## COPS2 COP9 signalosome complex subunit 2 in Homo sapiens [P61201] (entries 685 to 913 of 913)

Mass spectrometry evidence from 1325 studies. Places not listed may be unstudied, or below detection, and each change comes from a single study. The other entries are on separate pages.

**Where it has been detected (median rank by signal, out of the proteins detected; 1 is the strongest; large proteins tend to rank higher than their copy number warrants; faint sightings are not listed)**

- IMR-32 cells; #1500 of 3200 (1 study)
- epidermis; #1300 of 2400 (2 studies, 1300 to 1400)
- HBLAK cells; #1300 of 2400 (1 study)
- proximal tubular epithelial cells; #2200 of 6400 (1 study)
- SNU-387 cells; #2200 of 6300 (2 studies, 1600 to 2700)
- gingival crevicular fluid (Homo sapiens with microbial community); #1400 of 2500 (1 study)
- PL45 cells; #1400 of 2500 (1 study)
- HGEK-16 gingival keratinocytes (Homo sapiens with Aggregatibacter aphrophilus); #1600 of 3300 (1 study)
- placenta; #1100 of 1600 (1 study)
- Hs 766T cells; #1400 of 2700 (1 study)
- HGEK-16 gingival keratinocytes (Homo sapiens with Aggregatibacter aphrophilus with Aggregatibacter actinomycetemcomitans); #1600 of 3300 (1 study)
- MUTZ-3 cells; #1800 of 4200 (1 study)
- liver metastasis; #2300 of 7000 (1 study)
- temporal lobe; #1700 of 3800 (1 study)
- ERα-CALUX cells; #1900 of 4700 (1 study)
- Purkinje cells; #1600 of 3400 (1 study)
- pancreatic tumor epithelium; #1600 of 3200 (1 study)
- esophageal epithelium; #1400 of 2500 (1 study)
- N/TERT-1 keratinocytes; #2300 of 6900 (1 study)
- lung tumor; #1900 of 4700 (5 studies, 1200 to 3300)
- CHLA-266 cells; #1500 of 2700 (1 study)
- HEL cells; #2100 of 5500 (1 study)
- liver; #1900 of 4800 (17 studies, middle half 1800 to 2200)
- LX-2 cells; #2400 of 7300 (2 studies, 1700 to 3100)
- HCA2 fibroblasts; #1200 of 2000 (1 study)
- C1R cells; #1300 of 2200 (1 study)
- MKN cells; #1300 of 2200 (1 study)
- tumor interstitial fluid; #1300 of 2200 (1 study)
- MFM223 and MDA-MB-231 cells; #2300 of 6900 (1 study)
- HD-MB03 cells; #1900 of 4300 (2 studies, 1600 to 2100)
- thyroid gland; #1800 of 4100 (2 studies, 1800 to 1900)
- macrophages; #1700 of 3600 (2 studies, 1300 to 2100)
- colon; #1900 of 4400 (6 studies, 1500 to 2900)
- NUGC cells; #1400 of 2200 (1 study)
- Huh7 cells (Homo sapiens with Dengue virus); #1200 of 1800 (1 study)
- HaCaT cells (Homo sapiens with Human alphaherpesvirus 1); #2200 of 5800 (1 study)
- ovarian carcinoma; #1900 of 4400 (1 study)
- low-density neutrophils; #1700 of 3200 (1 study)
- cardiac microtissue; #1700 of 3300 (1 study)
- neuroepithelial stem cells; #1700 of 3200 (1 study)
- GP2d cells; #2300 of 6200 (1 study)
- transplanted colon organoids; #2000 of 4700 (1 study)
- SUIT-2 cells; #1500 of 2500 (1 study)
- PANC-1 and stellate cell co-culture; #1400 of 2200 (1 study)
- colon submucosa/wall; #1600 of 3000 (1 study)
- head and neck squamous cell carcinoma tumor; #2900 of 9200 (1 study)
- femoral artery; #1800 of 3600 (1 study)
- adrenal medulla; #1500 of 2400 (1 study)
- jejunal mucosa; #2400 of 6400 (1 study)
- HK-2 cells; #2100 of 4600 (2 studies, 1200 to 2900)
- ileum; #1800 of 3500 (1 study)
- CFPAC-1 cells; #1500 of 2300 (1 study)
- triple-negative breast cancer cells; #1500 of 2300 (1 study)
- skin; #1800 of 3600 (8 studies, middle half 1600 to 1900)
- CD8+ T cells; #1600 of 2600 (3 studies, 800 to 1700)
- primary hepatocytes; #2300 of 5400 (2 studies, 2200 to 2300)
- induced hepatocytes; #2400 of 5900 (1 study)
- NCI-H292 cells; #1400 of 2000 (1 study)
- low-grade serous ovarian cancer cells; #1800 of 3400 (1 study)
- monocyte-derived dendritic cells; #1400 of 2100 (1 study)
- tumor; #2500 of 6200 (1 study)
- UMRC-2 cells; #1500 of 2400 (1 study)
- colon goblet cells; #2600 of 6800 (1 study)
- RCC4 cells; #2500 of 6300 (1 study)
- D283 Med cells; #3100 of 9600 (1 study)
- occipital cortex; #2000 of 3800 (1 study)
- parietal cortex; #1900 of 3700 (1 study)
- ReN-derived astrocytes; #1500 of 2300 (1 study)
- SCaBER cells; #2400 of 5400 (1 study)
- placental villi; #1800 of 3200 (1 study)
- placental villi (Homo sapiens with Zika virus); #1800 of 3200 (1 study)
- HSC-6 cells; #1800 of 3200 (1 study)
- breast tumor; #2100 of 4400 (6 studies, 1400 to 3000)
- H1975 cells; #1800 of 3000 (1 study)
- Huh-7 Lunet cells; #1700 of 2700 (1 study)
- intestinal organoid monolayers (Homo sapiens with microbial community); #2600 of 6300 (1 study)
- aortic smooth muscle cells; #2400 of 5300 (1 study)
- RH36 cells; #2200 of 4300 (1 study)
- spleen; #1900 of 3200 (1 study)
- SW1710 cells; #1700 of 2500 (1 study)
- hepatocytes; #2200 of 4500 (5 studies, 1700 to 2800)
- RERF-LC-KJ cells; #1900 of 3300 (1 study)
- frontal lobe; #1900 of 3000 (1 study)
- ABC-1 cells; #2000 of 3300 (1 study)
- honeycomb cyst airway; #2000 of 3500 (1 study)
- melanoma tumor; #1800 of 2700 (1 study)
- motor cortex; #1900 of 3000 (1 study)
- CuFi-5 cells; #2100 of 3700 (1 study)
- jejunal enterocytes; #2700 of 6200 (1 study)
- pancreatic stroma; #2600 of 5300 (1 study)
- 3D bone model; #2000 of 3300 (1 study)
- hepatocyte-like cells; #2100 of 3300 (1 study)
- oral squamous cell carcinoma; #2500 of 4600 (1 study)
- MD55A3 cells; #3300 of 7700 (1 study)
- hepatocyte spheroids; #2200 of 3400 (2 studies)
- kidney tubules; #2700 of 5000 (1 study)
- stratum corneum; #2300 of 3500 (1 study)
- endometrium; #2500 of 4000 (1 study)
- Burkitt lymphoma tumor; #2800 of 4900 (1 study)
- pancreatic cancer cell lines; #2400 of 3500 (1 study)
- VL-17A cells; #3200 of 6100 (1 study)
- intermediate monocytes; #2700 of 4100 (1 study)
- CD8+ CAR-T cells; #3400 of 6400 (1 study)
- intracellular in epithelial cells (Pseudomonas aeruginosa with Homo sapiens); #2800 of 4200 (1 study)
- bile duct; #3100 of 4600 (1 study)

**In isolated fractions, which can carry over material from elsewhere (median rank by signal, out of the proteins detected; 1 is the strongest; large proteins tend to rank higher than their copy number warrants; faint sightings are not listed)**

- LNCaP cells, extracellular vesicles; #230 of 3800 (1 study)
- Expi293F cells, extracellular vesicles; #360 of 2900 (1 study)
- MT-2 cells, culture medium (Homo sapiens with human T-lymphotropic virus 1); #200 of 830 (1 study)
- DiFi cells, extracellular nanoparticles; #250 of 1300 (1 study)
- rhabdomyosarcoma cells, membranes; #500 of 4500 (1 study)
- fibroblasts, cytosol (Homo sapiens with Murine respirovirus); #580 of 5900 (1 study)
- NCI-H358 cells in decellularized lung scaffold, extracellular matrix extract (Homo sapiens with Rattus norvegicus); #430 of 3000 (1 study)
- fibroblasts, cytosol; #630 of 6100 (1 study)
- HBEC34-KT cells, culture medium; #650 of 5000 (1 study)
- spinal cord, synaptoneurosomes; #680 of 5500 (1 study)
- HEK293 cells, cytosol; #540 of 3500 (1 study)
- MIA PaCa-2 cells, soluble fraction; #410 of 2000 (1 study)
- red blood cells, membranes; #310 of 1100 (1 study)
- HEK293F cells, cytosol; #530 of 2900 (1 study)
- angular gyrus, Sarkosyl-soluble fraction; #650 of 4000 (1 study)
- HUVEC, culture medium; #590 of 3100 (1 study)
- HEK293 cells, soluble fraction; #710 of 4300 (1 study)
- K562 cells, NP-40-soluble fraction; #810 of 5400 (1 study)
- IMR-90 cells, insoluble fraction; #990 of 7300 (1 study)
- HPDE cells, culture medium; #540 of 2000 (1 study)
- engineered vascular tissue, soluble extract; #1100 of 8100 (1 study)
- engineered vascular tissue, ECM-enriched extract (guanidine); #1100 of 7800 (1 study)
- iPSC-derived astrocytes, culture medium; #740 of 3100 (1 study)
- LS1034 cells, culture medium; #1000 of 5700 (1 study)
- HEK293T cells, FUS droplets; #660 of 2400 (1 study)
- HCT116 cells, culture medium; #660 of 2400 (2 studies, 630 to 700)
- MIA PaCa-2 cells, membranes; #650 of 2300 (1 study)
- Jurkat cells, extracellular vesicles; #880 of 4100 (2 studies, 650 to 1100)
- HEK293F cells, cytoplasm; #1000 of 5700 (1 study)
- PC-3 cells, extracellular vesicles; #830 of 3600 (1 study)
- HEK293T cells, microsomes; #1100 of 6400 (1 study)
- IMR-90 cells, soluble fraction; #1200 of 7100 (1 study)
- fibroblasts, nucleus; #1200 of 6600 (1 study)
- dental pulp stem cells, culture medium; #690 of 2300 (1 study)
- fibroblasts, nucleus (Homo sapiens with Murine respirovirus); #1200 of 6600 (1 study)
- MDA-MB-231 cells, cytosol; #950 of 4200 (1 study)
- neuroblastoma xenograft, plasma membrane; #1000 of 4400 (1 study)
- Huh7 cells, cytoplasm; #1200 of 5700 (1 study)
- PANC-1 cells, culture medium; #850 of 2800 (1 study)
- BEAS-2B cells, cytoplasm; #980 of 3800 (1 study)
- cerebral cortex, synaptoneurosomes; #1300 of 5400 (1 study)
- SW480 cells, culture medium; #1300 of 5100 (1 study)
- angular gyrus, sarkosyl-insoluble fraction; #1600 of 7500 (1 study)
- BLaER1 cells, chromatin; #1300 of 4800 (1 study)
- brain white matter, myelin; #1300 of 4600 (1 study)
- foreskin fibroblasts, cytoplasm; #1600 of 5900 (1 study)
- glioblastoma cells, mitochondria-associated membranes; #1900 of 7500 (1 study)

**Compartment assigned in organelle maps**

- cytosol; U2OS cells, HFFF2 cells, HEK293 cells, iNeurons, iPSC-CMs, A549 cells
- cytoplasm; MRC-5 cells, fibroblasts
- cytosol, including cytoskeleton; HCC827 cells, NCI-H322 cells

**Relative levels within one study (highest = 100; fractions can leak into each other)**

- liver sinusoidal endothelial cells 100, hepatic stellate cells 87, Kupffer cells 41, hepatocytes 31
- SET-2 cells 100, SKM-1 cells 88, HEL92.1.7 cells 87, UT-7 cells 85, down to HL-60 cells 43
- PANC-1 and stellate cell co-culture 100, PANC-1 cells 99, pancreatic stellate cells 50

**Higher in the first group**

- large extracellular vesicles isolated from blood plasma of healthy adults | 7 days storage vs immediate processing, citrate tube | 8.9-fold (n=3)
- human Calu-3 cells | SARS-CoV-2 infection (24 h) vs mock | 1.4-fold (n=3)
- human cerebral organoids derived from stem cells | day 43 vs day 0 of differentiation | 1.4-fold (n=4)
- human cerebral organoids derived from stem cells | day 70 vs day 0 of differentiation | 1.6-fold (n=4)
- human cerebral organoids derived from stem cells | day 120 vs day 0 of differentiation | 1.6-fold (n=4)
- human neocortex-derived neuroepithelial stem cell cultures | 90 days of differentiation vs undifferentiated stem cells | 2.1-fold (n=3)
- extracellular vesicles from human HEK-293T cells | TSPAN3 overexpression vs CD63 overexpression | 1.9-fold (n=3)
- human HEK293T cells | MG132 vs DMSO in cysteine-free medium | 2-fold (n=4)
- immature hepatocytes (day 16 of differentiation) derived from human embryonic stem cells | HNF4A DNA-binding domain deletion vs wild type, at day 16 | 2.3-fold (n=4)
- human KOLF2.1J iPSCs differentiated into neurons in culture | day 21 of neuronal differentiation vs undifferentiated iPSCs | 1.5-fold (n=5)
- airway cells laser-microdissected from human lung tissue sections | fibrotic honeycomb airways vs non-fibrotic control airways | 1.9-fold (n=6)
- 3D neural stem cell spheroids derived from human SBAD2 iPSCs by neural induction vs human SBAD2 induced pluripotent stem cells | day 21 neural stem cells vs day 0 iPSCs | 2-fold (n=5)

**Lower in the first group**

- human bone marrow-derived mesenchymal stromal cells expanded in culture | adipogenic differentiation (14 days) vs undifferentiated | 1.8-fold (n=5)
- microdissected parenchymal regions of pancreas from pancreatic ductal adenocarcinoma patients | neoplastic parenchyma vs histologically healthy acinar parenchyma | 1.5-fold (n=9)
- human HEK293T cells | TIMMDC1 knockout vs wild type | 1.6-fold (n=3)
- human NGN3-inducible iPSC-derived neurons (NGN3m line) differentiated in culture | day 5 vs day 3 of doxycycline-induced NGN3 differentiation | 1.6-fold (n=3)
- human Ff-I01 iPSCs differentiated into hepatocyte-like cells in 2D culture | day 7 of differentiation vs day 0 iPSCs | 1.9-fold (n=3)
- human Ff-I01 iPSCs differentiated into hepatocyte-like cells in 2D culture | day 9 of differentiation vs day 0 iPSCs | 1.7-fold (n=3)
- human Ff-I01 iPSCs differentiated into hepatocyte-like cells in 2D culture | day 11 of differentiation vs day 0 iPSCs | 2-fold (n=3)
- human Ff-I01 iPSCs differentiated into hepatocyte-like cells in 2D culture | day 13 of differentiation vs day 0 iPSCs | 2.3-fold (n=3); this study has 2 more such comparisons
- immortalized human KM155C25 skeletal muscle satellite cells | differentiation day 3 (72 h) vs proliferating myoblasts (day -1) | 1.3-fold (n=3)
- immortalized human KM155C25 skeletal muscle satellite cells | differentiation day 4 (96 h) vs proliferating myoblasts (day -1) | 1.4-fold (n=3)
- WHO grade I meningioma tumour tissue from patients | formalin-fixed paraffin-embedded vs fresh frozen preservation | 1.8-fold (n=8)
- human SH-SY5Y neuroblastoma cells | retinoic acid in 10% FBS for 6 days vs undifferentiated | 1.6-fold (n=3)
- human SW620 colorectal cancer cells | oxaliplatin vs untreated, both with OGT knockdown | 2.7-fold (n=3)
- formalin-fixed paraffin-embedded testis biopsies from men with azoospermia | Sertoli cell only syndrome vs obstructive azoospermia with normal spermatogenesis | 1.7-fold (n=9)

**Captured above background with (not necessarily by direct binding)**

- anti-GFP pull-downs from human 293 cells | GFP-USP11(C318S) pull-down vs GFP alone | quantified only in USP11 C318S (n=3)
- pull-downs with NeutrAvidin beads from lysates of human bone marrow stromal cells | 6psHA pull-down vs biotin alone | 3-fold (n=5)
- anti-FLAG pull-downs from human BT-12 atypical teratoid rhabdoid tumor cells | 3xFLAG-AMBRA1 pull-down vs 3xFLAG alone | quantified only in BT12 AMBRA1 (n=5)
- anti-FLAG pull-downs from human BT-12 atypical teratoid rhabdoid tumor cells | 3xFLAG-AMBRA1 pull-down vs 3xFLAG alone, both with pevonedistat | 2.1-fold (n=5)
- anti-FLAG pull-downs from human BT-16 atypical teratoid rhabdoid tumor cells | 3xFLAG-AMBRA1 pull-down vs 3xFLAG alone, both with pevonedistat | 2.9-fold (n=5)
- anti-FLAG pull-downs from human CHLA-06 atypical teratoid rhabdoid tumor cells | 3xFLAG-AMBRA1 pull-down vs 3xFLAG alone, both with pevonedistat | 2.3-fold (n=5)
- anti-FLAG pull-downs from human CHLA-266 atypical teratoid rhabdoid tumor cells | 3xFLAG-AMBRA1 pull-down vs 3xFLAG alone, both with pevonedistat | 3.1-fold (n=5)
- immunoprecipitates from human chronic lymphocytic leukemia cells vs immunoprecipitates from human B-cell lysates | TCL1A antibody pull-down vs IgG isotype control | quantified only in CLL TCL1A IP (n=3)
- anti-V5 pull-downs from human COV318 ovarian cancer cells | V5-CT45 pull-down vs V5 alone | quantified only in COV318 V5-CT45 (n=3)
- GFP-Trap pull-downs from chromatin-enriched extracts of human HCT116 cells | CSA-mClover pull-down vs untagged parental cell pull-down | 72-fold (n=6)
- GFP-Trap pull-downs from chromatin-enriched extracts of human HCT116 cells | CSA-mClover pull-down vs untagged parental cell pull-down, untreated cells | 48-fold (n=2)
- GFP-Trap pull-downs from chromatin-enriched extracts of human HCT116 cells | CSA-mClover pull-down vs untagged parental cell pull-down, UV-irradiated cells | 58-fold (n=2)
- affinity enrichments from human HEK293 cell extracts | NEDD8 bait vs empty beads | 40-fold (n=3)
- affinity enrichments from human HEK293 cell extracts | pS65-NEDD8 bait vs empty beads | 35-fold (n=3)
- affinity enrichments from human HEK293 cell extracts | non-hydrolyzable pS65-NEDD8 bait vs empty beads | 9.9-fold (n=3)
- affinity enrichments from human HEK293 cell extracts | ubiquitin bait vs empty beads | 11-fold (n=3); this study has 2 more such comparisons
- anti-Strep pull-downs from human HEK293 Flp-In T-REx cells inducibly expressing SH-tagged bait | SH-SZT2 pull-down (starved) vs SH-GFP pull-down | 7.8-fold (n=6)
- anti-HA immunoprecipitates from human HEK293 Flp-In T-REx FAM136A knockout cells grown on glucose | HA-CCDC127 pull-down vs mock, both in FAM136A knockout cells | quantified only in HA-CCDC127 (n=4)
- Strep affinity pull-downs from human HEK293T cells | TwinStrep-AMPK alpha1 pull-down vs vector control pull-down | 16-fold (n=3)
- Strep-Tactin pull-downs from human HEK293T cell lysate | H1.2 pull-down vs empty beads | 9.1-fold (n=3)
- Strep-Tactin pull-downs from human HEK293T cell lysate | ubiquitin pull-down vs empty beads | 14-fold (n=3)
- Strep-Tactin pull-downs from human HEK293T whole cell extract | Strep-tagged ubiquitin pull-down vs empty beads | 5.7-fold (n=3)
- streptavidin pull-downs from human HEK293T (Flp-In T-REx 293) cells with tetracycline-induced expression of the biotin ligase BirA*, grown with biotin | PSMA4-BirA* pull-down vs BirA* alone | 8.5-fold (n=4)
- pull-downs of SFB-tagged proteins from human HEK293T cells | SFB-FAM134B pull-down vs SFB-empty pull-down, both with non-targeting siRNA | 2.3-fold (n=3)
- anti-V5 pull-downs from human OVCAR5 ovarian cancer cells | V5-CT45 pull-down vs V5 alone | quantified only in OVCAR5 V5-CT45 (n=3)
- streptavidin pull-downs from human RPMI8226 cells expressing TurboID-CSN5 | TurboID-CSN5 with biotin vs without biotin | 6.7-fold (n=3)
- streptavidin pull-downs from human U2OS Flp-In T-REx cells expressing TurboID fusions, induced with tetracycline for 24 h | TurboID-TAp53β pull-down vs TurboID alone | 3.4-fold (n=3)

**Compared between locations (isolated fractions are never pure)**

- Homo sapiens CD4+ T cells | nucleus vs cytosol, resting cells | 2.6-fold lower (n=3)
- Homo sapiens CD4+ T cells | membrane/organelle fraction vs cytosol, resting cells | 1.8-fold lower (n=3)
- cortical brain tissue of healthy adult humans | isolated cerebral vessels vs bulk cortical tissue | 2.3-fold lower (n=4)
- Homo sapiens | cultured fibroblasts vs cultured keratinocytes | 2.4-fold higher (n=5)
- conditioned medium of human DiFi colorectal cancer cells | exomeres vs extracellular vesicle pellet, 2D culture | 2.3-fold higher (n=3)
- conditioned medium of human DiFi colorectal cancer cells | supermeres vs extracellular vesicle pellet, 2D culture | 9.8-fold lower (n=3)
- conditioned medium of human DiFi colorectal cancer cells | supermeres vs extracellular vesicle pellet, 3D culture | quantified only in EV pellet 3D (n=3)
- Homo sapiens | embryonic stem cells vs foreskin fibroblasts | 1.7-fold lower (n=3)
- Homo sapiens foreskin fibroblasts | nuclear vs cytoplasmic fraction, mock-infected | 1.7-fold lower (n=3)
- Homo sapiens HEK293F cells | nuclear fraction vs cytoplasmic fraction | 1.8-fold lower (n=4)
- human HEK293T cells expressing cleavable epitope-tagged SEC61b | microsomes vs cell lysate | 1.4-fold lower (n=3)
- Homo sapiens | hepatic stellate cells vs hepatocytes | 2.9-fold higher (n=3)
- Homo sapiens | Huh-7 Lunet hepatoma cells vs HEK293 cells | 1.6-fold lower (n=4)
- Homo sapiens iPSC-derived cortical neurons | neurites vs somata, wild-type ZNF804A | 1.6-fold higher (n=5)
- extracellular vesicles from conditioned medium of human Jurkat cells | 100,000 g pellet vs 10,000 g pellet | 1.7-fold lower (n=3)
- Homo sapiens | liver sinusoidal endothelial cells vs hepatocytes | 3.2-fold higher (n=3)
- human neural stem cells | nucleus vs cytosol | 1.6-fold lower (n=4)
- Homo sapiens | RKO cells vs iPSCs | 1.5-fold higher (n=3)